## ENA21 P-type Na(+) transporter in Candida albicans

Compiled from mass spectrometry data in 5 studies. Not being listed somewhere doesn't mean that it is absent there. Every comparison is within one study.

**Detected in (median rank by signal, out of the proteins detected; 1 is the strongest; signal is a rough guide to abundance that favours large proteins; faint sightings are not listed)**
  cultured cells: rank 1400 of 3900 (2 studies, 1200 to 1500)
  bone marrow-derived macrophages (Mus musculus with Candida albicans): rank 3200 of 9300 (1 study)

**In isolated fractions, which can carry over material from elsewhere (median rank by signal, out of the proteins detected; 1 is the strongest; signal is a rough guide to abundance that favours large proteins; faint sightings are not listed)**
  cultured cells, mitochondria: rank 560 of 2000 (1 study)

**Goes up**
  Candida albicans SC5314 cells; Lee medium vs YNB minimal medium: 3× (n=4)

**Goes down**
  Candida albicans cells; gid5 deletion vs wild type: 1.8× (n=3)
  Candida albicans cells; 60 min copper stress vs before copper, wild type: 1.6× (n=2)